## Saccharomyces cerevisiae YGL082W – Uncharacterized protein YGL082W

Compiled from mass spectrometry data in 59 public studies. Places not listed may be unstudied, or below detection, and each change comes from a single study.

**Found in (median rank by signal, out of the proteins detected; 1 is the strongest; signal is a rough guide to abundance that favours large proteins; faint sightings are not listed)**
• cultured cells | no. 1600 of 3500 (56 studies, middle half 1400 to 1900)
• meiotic cells | no. 1700 of 2600 (1 study)

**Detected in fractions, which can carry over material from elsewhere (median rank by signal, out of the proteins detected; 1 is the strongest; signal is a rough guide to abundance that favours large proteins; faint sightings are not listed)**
• cultured cells, crude membranes | no. 940 of 3500 (1 study)
• cultured cells, nucleus | no. 980 of 3300 (1 study)

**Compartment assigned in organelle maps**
• cytosol | yeast cells

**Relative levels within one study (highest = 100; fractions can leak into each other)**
• fractions of cultured cells: ER membranes, Rtn1 immunoisolation 100, crude membranes 68, carbonate-washed membranes 61, whole 35
• fractions of cultured cells: 1,000 g pellet 100, 3,000 g pellet 82, 6,000 g pellet 75, 12,000 g pellet 60, down to 78,000 g pellet 10

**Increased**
• 42 °C for 30 min vs 25 °C [Saccharomyces cerevisiae cultures (total lysate)]: 4.5× (n=3)
• nitrogen limitation (C/N 30) vs carbon limitation [Saccharomyces cerevisiae chemostat cultures at dilution rate 0.2 per hour]: 2× (n=2)
• nitrogen limitation (C/N 50) vs carbon limitation [Saccharomyces cerevisiae chemostat cultures at dilution rate 0.2 per hour]: 2.5× (n=2)
• nitrogen limitation (C/N 115) vs carbon limitation [Saccharomyces cerevisiae chemostat cultures at dilution rate 0.2 per hour]: 2.7× (n=2)